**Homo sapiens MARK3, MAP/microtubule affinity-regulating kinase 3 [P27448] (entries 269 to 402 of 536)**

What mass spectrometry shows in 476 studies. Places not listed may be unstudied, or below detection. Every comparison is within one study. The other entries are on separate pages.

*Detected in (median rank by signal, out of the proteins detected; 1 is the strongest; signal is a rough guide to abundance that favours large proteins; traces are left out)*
• SK-MEL-147 cells — #4600 of 8000 (1 study)
• SW1463 cells — #4800 of 8600 (1 study)
• endothelial colony forming cells — #4700 of 8300 (1 study)
• SU.86.86 cells — #4600 of 7900 (1 study)
• MV4-11 cells — #4800 of 8400 (2 studies, 4300 to 5300)
• thoracic aorta — #4300 of 6800 (1 study)
• bone marrow plasma cells — #4100 of 5900 (1 study)
• hESC-derived organoids — #4500 of 7200 (1 study)
• Mono-Mac-6 cells — #4100 of 6000 (1 study)
• HEL92.1.7 cells — #4000 of 5800 (1 study)
• MM6 cells — #4100 of 5900 (1 study)
• NCI-H2030 cells — #4700 of 7900 (1 study)
• mobilized peripheral blood CD34+ cells — #4800 of 8300 (1 study)
• cultured breast cell line — #4400 of 6900 (1 study)
• kidney tubulointerstitium — #4400 of 6800 (1 study)
• SK-MEL-2 cells — #4800 of 8000 (1 study)
• pancreatic islets — #4400 of 6900 (1 study)
• SaOS-2 cells — #4500 of 7000 (1 study)
• ovarian clear cell carcinoma cells — #4200 of 6100 (1 study)
• MCF10A cells — #4600 of 7300 (4 studies, 3500 to 5000)
• EBC-1 cells — #4500 of 7100 (1 study)
• differentiated neural progenitor cells — #4100 of 5900 (1 study)
• synovial fibroblasts — #4200 of 6000 (1 study)
• K029A cells — #4300 of 6300 (1 study)
• HEK293 Flp-In cells — #5000 of 8400 (1 study)
• SNU-C5 cells (Homo sapiens with Escherichia coli) — #5200 of 9100 (1 study)
• Calu-3 cells (Homo sapiens with Severe acute respiratory syndrome coronavirus 2) — #4700 of 7500 (2 studies, 4400 to 5100)
• SNU-C5 cells — #4900 of 8000 (1 study)
• Huh7 cells — #4800 of 7600 (5 studies, 4200 to 5100)
• adrenal gland — #4600 of 6900 (2 studies, 4100 to 5100)
• AML cells — #4500 of 6600 (1 study)
• prostate cancer organoids — #4700 of 7100 (1 study)
• U2OS cells — #5200 of 8700 (3 studies, 2900 to 5600)
• 1BR3-hTERT cells — #4800 of 7400 (1 study)
• A375 cells — #5000 of 8100 (3 studies, 3100 to 5100)
• Ramos cells — #4600 of 6700 (2 studies, 4500 to 4600)
• fibroblasts (Homo sapiens with Human betaherpesvirus 5) — #4600 of 6900 (1 study)
• lentoid bodies — #5200 of 8700 (1 study)
• KM12C cells — #4600 of 6800 (1 study)
• RC-K8 cells — #5000 of 7800 (1 study)
• Flp-In 293 cells — #5000 of 7700 (1 study)
• HMy2.C1R cells — #5000 of 7700 (1 study)
• A549-hACE2 cells (Homo sapiens with Severe acute respiratory syndrome coronavirus 2) — #4700 of 6700 (1 study)
• VCaP cells — #4800 of 7100 (1 study)
• A549 cells (Homo sapiens with Influenza A virus) — #5400 of 8800 (2 studies, 4700 to 6100)
• THP-1 macrophages (Homo sapiens with Vaccinia virus) — #4900 of 7200 (1 study)
• NCI-H1975 cells — #5200 of 7900 (1 study)
• colorectal tumor — #5900 of 10000 (1 study)
• blood outgrowth endothelial cells — #5400 of 8300 (1 study)
• iPSC-derived dopaminergic neurons — #5500 of 8800 (1 study)
• liver endothelial cells — #5500 of 8400 (1 study)
• gastric cancer cell lines — #5200 of 7500 (1 study)
• aortic endothelial cells — #5600 of 8600 (1 study)
• cardiac endothelial cells — #5600 of 8400 (1 study)
• lung endothelial cells — #5600 of 8500 (1 study)
• HepG2 cells — #5500 of 8200 (5 studies, 3900 to 6000)
• brain endothelial cells — #5700 of 8500 (1 study)
• kidney endothelial cells — #5700 of 8500 (1 study)

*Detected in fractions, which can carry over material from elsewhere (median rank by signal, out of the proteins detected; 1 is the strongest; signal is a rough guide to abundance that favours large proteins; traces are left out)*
• HEK293 cells, polysome fractions 11-20 — #340 of 2300 (1 study)
• iPSC-derived motor neurons, synaptosomes — #780 of 3300 (1 study)
• HEK293T cells, extracellular vesicles — #1200 of 4200 (1 study)

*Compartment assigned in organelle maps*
• cytosol — NCI-H1568 cells, NCI-H1975 cells, NCI-H2009 cells, SGBS preadipocytes

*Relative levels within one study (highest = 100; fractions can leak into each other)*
• RKO cells 100, induced pluripotent stem cells 52, HT-29 cells 31
• TT cells 100, COR-L24 cells 97, KYSE-270 cells 70, SU.86.86 cells 49
• adipocytes 100, stromal vascular fraction 51, white adipose tissue 50
• MCF7 cells 100, BLM cells 73, SK-MEL-147 cells 59, SK-MEL-2 cells 57, down to LPS141 cells 29
• NBL-S cells 100, NLF cells 57, SH-SY5Y cells 43
• fractions of MDA-MB-231 cells: motile vesicles 100, small extracellular vesicles 78, blebbisomes 70, large extracellular vesicles 40

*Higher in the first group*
• bone marrow (immature) reticulocytes vs circulating reticulocytes — human bone marrow reticulocytes vs human circulating reticulocytes isolated from peripheral blood — 1.7-fold (n=4)
• day 70 vs day 0 of differentiation — human cerebral organoids derived from stem cells — 1.7-fold (n=4)
• day 120 vs day 0 of differentiation — human cerebral organoids derived from stem cells — 1.7-fold (n=4)
• cortical organoids (IDMA medium) vs undifferentiated iPSCs — 10-week cortical organoids differentiated from human induced pluripotent stem cells vs human induced pluripotent stem cells (UCLiOO017-A-1 line) — 2.6-fold (n=3)
• cortical organoids (BrainPhys medium) vs undifferentiated iPSCs — 10-week cortical organoids differentiated from human induced pluripotent stem cells vs human induced pluripotent stem cells (UCLiOO017-A-1 line) — 2.7-fold (n=3)
• 14 days of differentiation (PBS) vs undifferentiated — human neural stem cells differentiated in culture for 14 days vs human neural stem cells in culture — 2.2-fold (n=3)
• polychromatophilic stage vs late basophilic stage — FACS-sorted erythroid cells from in vitro differentiation of human CD34+ hematopoietic stem and progenitor cells — 1.6-fold (n=4)
• orthochromatic stage vs polychromatophilic stage — FACS-sorted erythroid cells from in vitro differentiation of human CD34+ hematopoietic stem and progenitor cells — 1.5-fold (n=4)
• TSPAN2 overexpression vs CD63 overexpression — extracellular vesicles from human HEK-293T cells — 1.8-fold (n=3)
• MLN4924 vs DMSO in cysteine-free medium — human HEK293T cells — 1.5-fold (n=4)
• elesclomol with CuCl2 vs vehicle (DMSO) — human HT-1080 fibrosarcoma cells — 1.4-fold (n=3)
• Ngn2-induced neurons (18 days) vs hiPSCs — human hiPSC-derived Ngn2-induced neurons vs human hiPSCs — 2.9-fold (n=2)
• day 10 vs day 0 of neuronal differentiation — H9 human embryonic stem cells differentiating into induced neurons by NGN2 induction — 1.4-fold (n=2)
• day 12 vs day 0 of neuronal differentiation — H9 human embryonic stem cells differentiating into induced neurons by NGN2 induction — 1.6-fold (n=2)
• day 40 neurons vs undifferentiated iPSCs — human iPSC-derived NGN2-induced glial-free excitatory neurons (igNeurons) differentiated from iPSCs — 2-fold (n=3)
• day 7 of neuronal induction vs undifferentiated iPSCs — human iPSC-derived cells carrying doxycycline-inducible NGN2, cultured feeder-free — 2.1-fold (n=3)
• day 14 of neuronal induction vs undifferentiated iPSCs — human iPSC-derived cells carrying doxycycline-inducible NGN2, cultured feeder-free — 2.4-fold (n=3)
• day 7 of neuronal differentiation vs undifferentiated iPSCs — human KOLF2.1J iPSCs differentiated into neurons in culture — 2.1-fold (n=5)
• day 10 of neuronal differentiation vs undifferentiated iPSCs — human KOLF2.1J iPSCs differentiated into neurons in culture — 2.4-fold (n=5)
• day 14 of neuronal differentiation vs undifferentiated iPSCs — human KOLF2.1J iPSCs differentiated into neurons in culture — 2.7-fold (n=5)
• day 21 of neuronal differentiation vs undifferentiated iPSCs — human KOLF2.1J iPSCs differentiated into neurons in culture — 2.9-fold (n=5)
• day 28 of neuronal differentiation vs undifferentiated iPSCs — human KOLF2.1J iPSCs differentiated into neurons in culture — 3.1-fold (n=5)
• erdafitinib-resistant vs parental — human JMSU1 bladder cancer cells — 1.5-fold (n=3)
• imatinib-resistant ImR vs parental K562, both drug-free — human K562 chronic myeloid leukemia cells and their imatinib-resistant derivative ImR — 1.3-fold (n=4)
• day 15 of differentiation vs day 0, wild type — human LUHMES cells differentiated towards neurons in culture — 2.2-fold (n=3)
• TGF-β1 (10 days) vs untreated — human MCF10A cells — 1.4-fold (n=2)
• day 8 vs day 0 of neuronal induction, 2D culture — human ReNcell neural stem cells differentiated into neurons — 1.5-fold (n=2)
• day 18 vs day 0 of neuronal induction, 2D culture — human ReNcell neural stem cells differentiated into neurons — 1.4-fold (n=2)
• day 18 vs day 0 of neuronal induction, 3D culture — human ReNcell neural stem cells differentiated into neurons — 1.4-fold (n=2)
• palbociclib alone (enlarged) vs palbociclib plus Torin1 for 6 days — human RPE1 cells arrested in G1 with palbociclib — 1.3-fold (n=3)
• enlarged cells vs contact-inhibited cells, both in palbociclib for 6 days — human RPE1 cells arrested in G1 with palbociclib — 1.3-fold (n=3)
• 500 nM decitabine vs untreated — human SKOV3-IP1 ovarian cancer cells — 1.9-fold (n=3)
• 8 days vs 0 min of differentiation — human pluripotent stem cells differentiating into cerebral organoids — 1.3-fold (n=4)
• MZ1-resistant vs parental — human SUM159 breast cancer cells — 1.6-fold (n=4)
• prostratin vs untreated — human U1 promonocytic cells latently infected with HIV-1 — 1.4-fold (n=3)
• DON vs untreated — human U1 promonocytic cells latently infected with HIV-1 — 1.5-fold (n=3)
• DON plus prostratin vs untreated — human U1 promonocytic cells latently infected with HIV-1 — 1.5-fold (n=3)
• prostratin vs untreated — human U937 promonocytic cells — 1.4-fold (n=3)
• DON plus prostratin vs untreated — human U937 promonocytic cells — 1.7-fold (n=3)

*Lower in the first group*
• 22Rv1 prostate cancer cells vs benign RWPE-1 cells, both in MEM — human 22Rv1 prostate cancer cells vs human RWPE-1 benign prostate epithelial cells — 1.7-fold (n=3)
• gemcitabine (20 nM, 24 h) vs untreated — human A375 melanoma cells — 1.6-fold (n=3)
• doxycycline-induced EWSR1-FLI1 knockdown vs untreated — human CHLA-10 Ewing sarcoma cells with doxycycline-inducible EWSR1-FLI1 shRNA — 1.5-fold (n=3)
• doxycycline-induced EWSR1-FLI1 knockdown vs untreated — human EW-7 Ewing sarcoma cells with doxycycline-inducible EWSR1-FLI1 shRNA — 1.7-fold (n=3)
• cerebral amyloid angiopathy vs non-demented controls (Braak 0-3) — frontal cortex tissue homogenates from human donors — 1.6-fold (n=5)
• gefitinib-resistant HCC827/GR vs parental HCC827 — human HCC827 lung adenocarcinoma cells — 1.7-fold (n=3)
• HCMV infection (72 h) vs mock, in ZAP knockout cells — human HFF-1 foreskin fibroblasts — 1.6-fold (n=4)
• iPSC 201B7 vs parental dermal fibroblasts — human induced pluripotent stem cells 201B7 vs human dermal fibroblasts HDF1388 in culture — 2.4-fold (n=3)
• TNFα and IL-1β stimulation (14 days) vs unstimulated — small extracellular vesicles from the supernatant of human iPSC-derived astrocytes — 1.6-fold (n=5)
• day 21 of differentiation vs day 0 iPSCs — human Ff-I01 iPSCs differentiated into hepatocyte-like cells in 2D culture — 1.4-fold (n=3)
• ATP6V1E1 knockdown vs non-targeting control — lysosomes isolated by Lyso-IP from human K562 CRISPRi cells (total lysosomal extract) — 2-fold (n=3)
• differentiation day 3 (72 h) vs proliferating myoblasts (day -1) — immortalized human KM155C25 skeletal muscle satellite cells — 1.4-fold (n=3)
• differentiation day 4 (96 h) vs proliferating myoblasts (day -1) — immortalized human KM155C25 skeletal muscle satellite cells — 1.5-fold (n=3)
• hypoxia (1% O2) vs normoxia — mitochondria isolated from human MCF-7 cells — 2.3-fold
• palbociclib (7 days) vs DMSO, in serum-containing medium — human MDA-MB-231 breast cancer cells — 1.3-fold (n=2)
• compound T (48 h) vs DMSO — human NCI-H660 cells — 1.5-fold (n=3)
• 10 µM TBBPS vs DMSO (4 days) — in vitro differentiated human SGBS adipocytes — 1.5-fold (n=4)
• 10 µM TCBPS vs DMSO (4 days) — in vitro differentiated human SGBS adipocytes — 1.6-fold (n=4)
• 10 µM TBBPS vs DMSO (8 days) — in vitro differentiated human SGBS adipocytes — 1.6-fold (n=4)
• 10 µM TCBPS vs DMSO (8 days) — in vitro differentiated human SGBS adipocytes — 1.6-fold (n=4)

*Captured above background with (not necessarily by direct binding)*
• KRAS G12C PhastID pull-down vs no-bait control — PhastID proximity-labeling streptavidin pull-downs from human A549 cells — 10-fold (n=3)
• KRAS G12D PhastID pull-down vs no-bait control — PhastID proximity-labeling streptavidin pull-downs from human A549 cells — 4.7-fold (n=3)
• CD9-TurboID vs cytosolic TurboID, 60 min biotin — streptavidin pull-downs of biotinylated proteins from CD9-knockout human A549 lung epithelial cells — quantified only in CD9 uninfected 60 min (n=3)
• CD9-TurboID vs cytosolic TurboID, 240 min biotin — streptavidin pull-downs of biotinylated proteins from CD9-knockout human A549 lung epithelial cells — quantified only in CD9 uninfected 240 min (n=3)
• ADAR1 p110 wild-type bait vs GFP control bait, interferon treated — tagged-bait pull-downs from human Flp-In T-REx 293 cells — quantified only in p110 WT IFN (n=3)
• ADAR1 p150 wild-type bait vs GFP control bait, interferon treated — tagged-bait pull-downs from human Flp-In T-REx 293 cells — quantified only in p150 WT IFN (n=3)
• Kir2.1 wild-type BioID vs transmembrane control BioID — BirA*-FLAG bait BioID streptavidin pull-downs from human Flp-In T-REx 293 cells — 16-fold (n=3)